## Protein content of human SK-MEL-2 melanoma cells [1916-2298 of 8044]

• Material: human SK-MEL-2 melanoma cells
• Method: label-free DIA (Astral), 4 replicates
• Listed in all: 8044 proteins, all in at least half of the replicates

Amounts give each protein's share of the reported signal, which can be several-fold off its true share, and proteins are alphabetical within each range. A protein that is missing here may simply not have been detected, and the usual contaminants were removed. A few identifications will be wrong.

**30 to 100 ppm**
• AACS – Acetoacetyl-CoA synthetase
• AAMP – Angio-associated migratory cell protein
• AATF – Protein AATF
• ABCB7 – Iron-sulfur clusters transporter ABCB7, mitochondrial
• ABCD1 – ATP-binding cassette sub-family D member 1
• ABHD10 – Palmitoyl-protein thioesterase ABHD10, mitochondrial
• ACACA – Acetyl-CoA carboxylase 1
• ACADSB – Short/branched chain specific acyl-CoA dehydrogenase, mitochondrial
• ACOT9 – Acyl-coenzyme A thioesterase 9, mitochondrial
• ADNP – Activity-dependent neuroprotector homeobox protein
• ADPGK – ADP-dependent glucokinase
• AGL – Glycogen debranching enzyme
• AIP – AH receptor-interacting protein
• AK6 – Adenylate kinase isoenzyme 6
• AKAP8 – A-kinase anchor protein 8
• AKT1S1 – Proline-rich AKT1 substrate 1
• ALDOC – Fructose-bisphosphate aldolase C
• ALG1 – Chitobiosyldiphosphodolichol beta-mannosyltransferase
• ARFIP1 – Arfaptin-1
• ARHGAP18 – Rho GTPase-activating protein 18
• ARL2 – ADP-ribosylation factor-like protein 2
• ARL3 – ADP-ribosylation factor-like protein 3
• ARMC6 – Armadillo repeat-containing protein 6
• ARMC9 – LisH domain-containing protein ARMC9
• ARMT1 – Damage-control phosphatase ARMT1
• ATP13A1 – Endoplasmic reticulum transmembrane helix translocase
• ATP6V0D1 – V-type proton ATPase subunit d 1
• AUP1 – Lipid droplet-regulating VLDL assembly factor AUP1
• BABAM2 – BRISC and BRCA1-A complex member 2
• BDH1 – D-beta-hydroxybutyrate dehydrogenase, mitochondrial
• BDH2 – Dehydrogenase/reductase SDR family member 6
• BNIP1 – Vesicle transport protein SEC20
• BTAF1 – TATA-binding protein-associated factor 172
• BUD31 – Protein BUD31 homolog
• CAPS – Calcyphosin
• CCAR1 – Cell division cycle and apoptosis regulator protein 1
• CCDC43 – Coiled-coil domain-containing protein 43
• CD2AP – CD2-associated protein
• CDK11A/CDK11B – Cyclin-dependent kinase 11A
• CDK4 – Cyclin-dependent kinase 4
• CEMIP2 – Cell surface hyaluronidase CEMIP2
• CERS2 – Ceramide synthase 2
• CETN2 – Centrin-2
• CFAP20 – Cilia- and flagella-associated protein 20
• CFAP36 – Cilia- and flagella-associated protein 36
• CHERP – Calcium homeostasis endoplasmic reticulum protein
• CHID1 – Chitinase domain-containing protein 1
• CHMP2B – Charged multivesicular body protein 2b
• CHP1 – Calcineurin B homologous protein 1
• CLPX – ATP-dependent clpX-like chaperone, mitochondrial
• CNOT1 – CCR4-NOT transcription complex subunit 1
• CNPY3 – Protein canopy homolog 3
• COA7 – Cytochrome c oxidase assembly factor 7
• COX16 – Cytochrome c oxidase assembly protein COX16 homolog, mitochondrial
• COX6B1 – Cytochrome c oxidase subunit 6B1
• CPSF2 – Cleavage and polyadenylation specificity factor subunit 2
• CSTF2 – Cleavage stimulation factor subunit 2
• CSTF3 – Cleavage stimulation factor subunit 3
• CT45A10/CT45A8/CT45A9/… – Cancer/testis antigen family 45 member A10
• CTNNBL1 – Beta-catenin-like protein 1
• CTNND1 – Catenin delta-1
• CTSC – Dipeptidyl peptidase 1
• CUL2 – Cullin-2
• CYB561D2 – Transmembrane reductase CYB561D2
• CYB5B – Cytochrome b5 type B
• CYP27A1 – Sterol 26-hydroxylase, mitochondrial
• CYP51A1 – Lanosterol 14-alpha demethylase
• DARS2 – Aspartate--tRNA ligase, mitochondrial
• DBI – Acyl-CoA-binding protein
• DBN1 – Drebrin
• DCT – L-dopachrome tautomerase
• DCTN3 – Dynactin subunit 3
• DCUN1D1 – DCN1-like protein 1
• DDX20 – Probable ATP-dependent RNA helicase DDX20
• DDX23 – Probable ATP-dependent RNA helicase DDX23
• DHRS4 – Dehydrogenase/reductase SDR family member 4
• DIMT1 – Dimethyladenosine transferase
• DIS3 – Exosome complex exonuclease RRP44
• DNAJB2 – DnaJ homolog subfamily B member 2
• DNAJB6 – DnaJ homolog subfamily B member 6
• DNAJC13 – DnaJ homolog subfamily C member 13
• DPY19L1 – Protein C-mannosyl-transferase DPY19L1
• DR1 – Protein Dr1
• DRG2 – Developmentally-regulated GTP-binding protein 2
• DTX3L – E3 ubiquitin-protein ligase DTX3L
• ECPAS – Proteasome adapter and scaffold protein ECM29
• EMC7 – Endoplasmic reticulum membrane protein complex subunit 7
• EPB41L3 – Band 4.1-like protein 3
• EPHX1 – Epoxide hydrolase 1
• EXOSC2 – Exosome complex component RRP4
• EXOSC6 – Exosome complex component MTR3
• EXOSC8 – Exosome complex component RRP43
• EXOSC9 – Exosome complex component RRP45
• FAM114A2 – Protein FAM114A2
• FAM120A – Constitutive coactivator of PPAR-gamma-like protein 1
• FAM98A – Protein FAM98A
• FBXO22 – F-box only protein 22
• FDX1 – Adrenodoxin, mitochondrial
• FHL2 – Four and a half LIM domains protein 2
• FHOD1 – FH1/FH2 domain-containing protein 1
• FKBP5 – Peptidyl-prolyl cis-trans isomerase FKBP5
• FKBP8 – Peptidyl-prolyl cis-trans isomerase FKBP8
• FLII – Protein flightless-1 homolog
• FLOT1 – Flotillin-1
• FLOT2 – Flotillin-2
• FMR1 – Fragile X messenger ribonucleoprotein 1
• FN3KRP – Ketosamine-3-kinase
• FUNDC2 – FUN14 domain-containing protein 2
• GABARAP – Gamma-aminobutyric acid receptor-associated protein
• GATAD2B – Transcriptional repressor p66-beta
• GCLM – Glutamate--cysteine ligase regulatory subunit
• GCSH – Glycine cleavage system H protein, mitochondrial
• GEMIN4 – Gem-associated protein 4
• GFM2 – Ribosome-releasing factor 2, mitochondrial
• GIPC2 – PDZ domain-containing protein GIPC2
• GK/GK3 – Glycerol kinase
• GMDS – GDP-mannose 4,6 dehydratase
• GMPR – GMP reductase 1
• GNAS – Guanine nucleotide-binding protein G(s) subunit alpha isoforms XLas
• GNL2 – Nucleolar GTP-binding protein 2
• GNPDA2 – Glucosamine-6-phosphate deaminase 2
• GOLGA4 – Golgin subfamily A member 4
• GOSR2 – Golgi SNAP receptor complex member 2
• GPATCH4 – G patch domain-containing protein 4
• GPD1L – Glycerol-3-phosphate dehydrogenase 1-like protein
• GRWD1 – Glutamate-rich WD repeat-containing protein 1
• GTF2F1 – General transcription factor IIF subunit 1
• GTPBP1 – GTP-binding protein 1
• GTPBP3 – 5-taurinomethyluridine-[tRNA] synthase subunit GTPB3, mitochondrial
• GYS1 – Glycogen [starch] synthase, muscle
• HAGH – Hydroxyacylglutathione hydrolase, mitochondrial
• HARS2 – Histidine--tRNA ligase, mitochondrial
• HBS1L – HBS1-like protein
• HDGFL2 – Hepatoma-derived growth factor-related protein 2
• HIBADH – 3-hydroxyisobutyrate dehydrogenase, mitochondrial
• HIBCH – 3-hydroxyisobutyryl-CoA hydrolase, mitochondrial
• HIRIP3 – HIRA-interacting protein 3
• HNRNPCL1/HNRNPCL3/HNRNPCL4 – Heterogeneous nuclear ribonucleoprotein C-like 1
• HNRNPLL – Heterogeneous nuclear ribonucleoprotein L-like
• HPCAL1 – Hippocalcin-like protein 1
• HSDL2 – Hydroxysteroid dehydrogenase-like protein 2
• HSP90AB4P – Putative heat shock protein HSP 90-beta 4
• HSPA14 – Heat shock 70 kDa protein 14
• HTATIP2 – Protein HTATIP2
• IDH2 – Isocitrate dehydrogenase [NADP], mitochondrial
• IDH3B – Isocitrate dehydrogenase [NAD] subunit beta, mitochondrial
• IDI1 – Isopentenyl-diphosphate Delta-isomerase 1
• IMPA1 – Inositol monophosphatase 1
• INF2 – Inverted formin-2
• INTS3 – Integrator complex subunit 3
• IPO11 – Importin-11
• IQGAP3 – Ras GTPase-activating-like protein IQGAP3
• ITGA4 – Integrin alpha-4
• ITGA6 – Integrin alpha-6
• ITGB3 – Integrin beta-3
• IVD – Isovaleryl-CoA dehydrogenase, mitochondrial
• KATNB1 – Katanin p80 WD40 repeat-containing subunit B1
• KDM1A – Lysine-specific histone demethylase 1A
• KGD4 – Alpha-ketoglutarate dehydrogenase component 4
• KPNA3 – Importin subunit alpha-4
• KRAS – GTPase KRas
• L3HYPDH – Trans-3-hydroxy-L-proline dehydratase
• LAMTOR4 – Ragulator complex protein LAMTOR4
• LANCL2 – LanC-like protein 2
• LARP4 – La-related protein 4
• LAS1L – Ribosomal biogenesis protein LAS1L
• LEMD2 – LEM domain-containing protein 2
• LIN7C – Protein lin-7 homolog C
• LMCD1 – LIM and cysteine-rich domains protein 1
• LRRFIP2 – Leucine-rich repeat flightless-interacting protein 2
• LSM12 – Protein LSM12
• LSM14A – Protein LSM14 homolog A
• LSM7 – U6 snRNA-associated Sm-like protein LSm7
• LUC7L – Putative RNA-binding protein Luc7-like 1
• MAK16 – Protein MAK16 homolog
• MANF – Mesencephalic astrocyte-derived neurotrophic factor
• MAP1LC3B2/MAP1LC3B – Microtubule-associated protein 1 light chain 3 beta 2
• MAPKAPK5 – MAP kinase-activated protein kinase 5
• ME1 – NADP-dependent malic enzyme
• METTL5 – rRNA N(6)-adenosine-methyltransferase METTL5
• MFAP1 – Microfibrillar-associated protein 1
• MFF – Mitochondrial fission factor
• MIA2 – Melanoma inhibitory activity protein 2
• MIA3 – Transport and Golgi organization protein 1 homolog
• MMAB – Corrinoid adenosyltransferase MMAB
• MMS19 – MMS19 nucleotide excision repair protein homolog
• MOB4 – MOB-like protein phocein
• MRPL12 – Large ribosomal subunit protein bL12m
• MRPL16 – Large ribosomal subunit protein uL16m
• MRPL19 – Large ribosomal subunit protein bL19m
• MRPL21 – Large ribosomal subunit protein bL21m
• MRPL22 – Large ribosomal subunit protein uL22m
• MRPL24 – Large ribosomal subunit protein uL24m
• MRPL27 – Large ribosomal subunit protein bL27m
• MRPL44 – Large ribosomal subunit protein mL44
• MRPL46 – Large ribosomal subunit protein mL46
• MRPL47 – Large ribosomal subunit protein uL29m
• MRPL57 – Large ribosomal subunit protein mL63
• MRPL9 – Large ribosomal subunit protein bL9m
• MRPS16 – Small ribosomal subunit protein bS16m
• MRPS18A – Large ribosomal subunit protein mL66
• MRPS18C – Small ribosomal subunit protein bS18m
• MRPS30 – Large ribosomal subunit protein mL65
• MRPS31 – Small ribosomal subunit protein mS31
• MRPS35 – Small ribosomal subunit protein mS35
• MSRA – Mitochondrial peptide methionine sulfoxide reductase
• MTPN – Myotrophin
• MTX1 – Metaxin-1
• MTX2 – Metaxin-2
• MYO1D – Unconventional myosin-Id
• MYO1E – Unconventional myosin-Ie
• NAPG – Gamma-soluble NSF attachment protein
• NCALD/HPCAL1/HPCA – Neurocalcin-delta
• NCSTN – Nicastrin
• NDUFA5 – NADH dehydrogenase [ubiquinone] 1 alpha subcomplex subunit 5
• NDUFA9 – NADH dehydrogenase [ubiquinone] 1 alpha subcomplex subunit 9, mitochondrial
• NDUFAF2 – NADH dehydrogenase [ubiquinone] 1 alpha subcomplex assembly factor 2
• NDUFB5 – NADH dehydrogenase [ubiquinone] 1 beta subcomplex subunit 5, mitochondrial
• NDUFB6 – NADH dehydrogenase [ubiquinone] 1 beta subcomplex subunit 6
• NDUFV2 – NADH dehydrogenase [ubiquinone] flavoprotein 2, mitochondrial
• NELFB – Negative elongation factor B
• NHERF1 – Na(+)/H(+) exchange regulatory cofactor NHE-RF1
• NNMT – Nicotinamide N-methyltransferase
• NOL10 – Nucleolar protein 10
• NOL11 – Nucleolar protein 11
• NOP10 – H/ACA ribonucleoprotein complex subunit 3
• NOP14 – Nucleolar protein 14
• NR2C2AP – Nuclear receptor 2C2-associated protein
• NRBP1 – Nuclear receptor-binding protein
• NT5C – 5'(3')-deoxyribonucleotidase, cytosolic type
• NTMT1 – N-terminal Xaa-Pro-Lys N-methyltransferase 1
• NUB1 – NEDD8 ultimate buster 1
• NUCB1 – Nucleobindin-1
• NUCB2 – Nucleobindin-2
• NUDCD3 – NudC domain-containing protein 3
• NUDT1 – Oxidized purine nucleoside triphosphate hydrolase
• NUP214 – Nuclear pore complex protein Nup214
• NUP37 – Nucleoporin Nup37
• NUP50 – Nuclear pore complex protein Nup50
• OARD1 – ADP-ribose glycohydrolase OARD1
• OGA – Protein O-GlcNAcase
• OGFOD1 – Prolyl 3-hydroxylase OGFOD1
• OGFR – Opioid growth factor receptor
• OPA3 – Optic atrophy 3 protein
• OSTF1 – Osteoclast-stimulating factor 1
• OXA1L – Mitochondrial inner membrane protein OXA1L
• PAF1 – RNA polymerase II-associated factor 1 homolog
• PAIP2 – Polyadenylate-binding protein-interacting protein 2
• PALLD – Palladin
• PCYOX1L – Prenylcysteine oxidase 1-like
• PDS5A – Sister chromatid cohesion protein PDS5 homolog A
• PEA15 – Astrocytic phosphoprotein PEA-15
• PFDN4 – Prefoldin subunit 4
• PIP4K2A – Phosphatidylinositol 5-phosphate 4-kinase type-2 alpha
• PITRM1 – Presequence protease, mitochondrial
• PLRG1 – Pleiotropic regulator 1
• PNPO – Pyridoxine-5'-phosphate oxidase
• POLR1B – DNA-directed RNA polymerase I subunit RPA2
• PPP1R12A – Protein phosphatase 1 regulatory subunit 12A
• PPP4C – Serine/threonine-protein phosphatase 4 catalytic subunit
• PRAF2 – PRA1 family protein 2
• PRDX2 – Peroxiredoxin-2
• PRIM1 – DNA primase small subunit
• PRKAG1 – 5'-AMP-activated protein kinase subunit gamma-1
• PRP4K – Serine/threonine-protein kinase PRP4 homolog
• PRPS2 – Ribose-phosphate pyrophosphokinase 2
• PTP4A2 – Protein tyrosine phosphatase type IVA 2
• PTRH2 – Peptidyl-tRNA hydrolase 2, mitochondrial
• PWP2 – Periodic tryptophan protein 2 homolog
• RAB38 – Ras-related protein Rab-38
• RAB6A – Ras-related protein Rab-6A
• RABGGTB – Geranylgeranyl transferase type-2 subunit beta
• RANBP3 – Ran-binding protein 3
• RAVER1 – Ribonucleoprotein PTB-binding 1
• RBBP6 – E3 ubiquitin-protein ligase RBBP6
• RBM12B – RNA-binding protein 12B
• RBM27 – RNA-binding protein 27
• RCN2 – Reticulocalbin-2
• RER1 – Protein RER1
• RFC4 – Replication factor C subunit 4
• RIOK1 – Serine/threonine-protein kinase RIO1
• ROCK1 – Rho-associated protein kinase 1
• RPS6KA1 – Ribosomal protein S6 kinase alpha-1
• RRP1B – Ribosomal RNA processing protein 1 homolog B
• RRP7A – Ribosomal RNA-processing protein 7 homolog A
• RRP8 – Ribosomal RNA-processing protein 8
• RTF2 – Replication termination factor 2
• RUFY1 – RUN and FYVE domain-containing protein 1
• S100A16 – Protein S100-A16
• SAMHD1 – Deoxynucleoside triphosphate triphosphohydrolase SAMHD1
• SARS2 – Serine--tRNA ligase, mitochondrial
• SART1 – U4/U6.U5 tri-snRNP-associated protein 1
• SART3 – Spliceosome associated factor 3, U4/U6 recycling protein
• SCAF11 – Protein SCAF11
• SCAF4 – SR-related and CTD-associated factor 4
• SCD – Stearoyl-CoA desaturase
• SDAD1 – Protein SDA1 homolog
• SEC23A – Protein transport protein Sec23A
• SERPINA3 – Alpha-1-antichymotrypsin
• SERPINB1 – Leukocyte elastase inhibitor
• SFT2D2 – Vesicle transport protein SFT2B
• SGPL1 – Sphingosine-1-phosphate lyase 1
• SKIC3 – Superkiller complex protein 3
• SLC12A2 – Solute carrier family 12 member 2
• SLC20A1 – Sodium-dependent phosphate transporter 1
• SLC25A12 – Electrogenic aspartate/glutamate antiporter SLC25A12, mitochondrial
• SLC2A14/SLC2A3 – Solute carrier family 2, facilitated glucose transporter member 14
• SLC7A1 – High affinity cationic amino acid transporter 1
• SLX9 – Ribosome biogenesis protein SLX9 homolog
• SMAD2 – Mothers against decapentaplegic homolog 2
• SMARCC2 – SWI/SNF complex subunit SMARCC2
• SMARCE1 – SWI/SNF-related matrix-associated actin-dependent regulator of chromatin subfamily E member 1
• SNX9 – Sorting nexin-9
• SON – Protein SON
• SRA1 – Steroid receptor RNA activator 1
• SRP19 – Signal recognition particle 19 kDa protein
• SRP68 – Signal recognition particle subunit SRP68
• SRPK1 – SRSF protein kinase 1
• SRSF5 – Serine/arginine-rich splicing factor 5
• STAG2 – Cohesin subunit SA-2
• STAT3 – Signal transducer and activator of transcription 3
• STX12 – Syntaxin-12
• STX4 – Syntaxin-4
• STXBP1 – Syntaxin-binding protein 1
• STXBP3 – Syntaxin-binding protein 3
• SUCLA2 – Succinate--CoA ligase [ADP-forming] subunit beta, mitochondrial
• SUGT1 – Protein SGT1 homolog
• SUMF2 – Inactive C-alpha-formylglycine-generating enzyme 2
• SUN2 – SUN domain-containing protein 2
• SYMPK – Symplekin
• SYNGR2 – Synaptogyrin-2
• TEX10 – Testis-expressed protein 10
• TGM2 – Protein-glutamine gamma-glutamyltransferase 2
• THOC2 – THO complex subunit 2
• THOC3 – THO complex subunit 3
• THUMPD1 – THUMP domain-containing protein 1
• TIMM13 – Mitochondrial import inner membrane translocase subunit Tim13
• TMEM214 – Transmembrane protein 214
• TMOD3 – Tropomodulin-3
• TMSB10 – Thymosin beta-10
• TMX2 – Thioredoxin-related transmembrane protein 2
• TOP2A – DNA topoisomerase 2-alpha
• TOR1AIP1 – Torsin-1A-interacting protein 1
• TP53RK – EKC/KEOPS complex subunit TP53RK
• TPMT – Thiopurine S-methyltransferase
• TPP2 – Tripeptidyl-peptidase 2
• TPX2 – Targeting protein for Xklp2
• TRAPPC13 – Trafficking protein particle complex subunit 13
• TRIM2 – Tripartite motif-containing protein 2
• TRIP12 – E3 ubiquitin-protein ligase TRIP12
• TRMT112 – Multifunctional methyltransferase subunit TRM112-like protein
• TRMT6 – tRNA (adenine(58)-N(1))-methyltransferase non-catalytic subunit TRM6
• TTLL12 – Tubulin--tyrosine ligase-like protein 12
• TXNDC9 – Thioredoxin domain-containing protein 9
• UAP1 – UDP-N-acetylhexosamine pyrophosphorylase
• UBA5 – Ubiquitin-like modifier-activating enzyme 5
• UBASH3B – Ubiquitin-associated and SH3 domain-containing protein B
• UBE2G2 – Ubiquitin-conjugating enzyme E2 G2
• UBE2H – Ubiquitin-conjugating enzyme E2 H
• UBR5 – E3 ubiquitin-protein ligase UBR5
• UBTF – Nucleolar transcription factor 1
• UROD – Uroporphyrinogen decarboxylase
• USP10 – Ubiquitin carboxyl-terminal hydrolase 10
• USP39 – Ubiquitin carboxyl-terminal hydrolase 39
• UTP20 – Small subunit processome component 20 homolog
• UTP4 – U3 small nucleolar RNA-associated protein 4 homolog
• VAC14 – Protein VAC14 homolog
• WAPL – Wings apart-like protein homolog
• WARS2 – Tryptophan--tRNA ligase, mitochondrial
• WASF2 – Actin-binding protein WASF2
• WASL – Actin nucleation-promoting factor WASL
• WDFY1 – WD repeat and FYVE domain-containing protein 1
• WDR5 – WD repeat-containing protein 5
• XAB2 – Pre-mRNA-splicing factor SYF1
• XPO6 – Exportin-6
• XPO7 – Exportin-7
• XPOT – Exportin-T
• XRCC1 – DNA repair protein XRCC1
• YIF1B – Protein YIF1B
• YIPF4 – Protein YIPF4
• YTHDC2 – 3'-5' RNA helicase YTHDC2
• ZC3HAV1 – Zinc finger CCCH-type antiviral protein 1
• ZFR – Zinc finger RNA-binding protein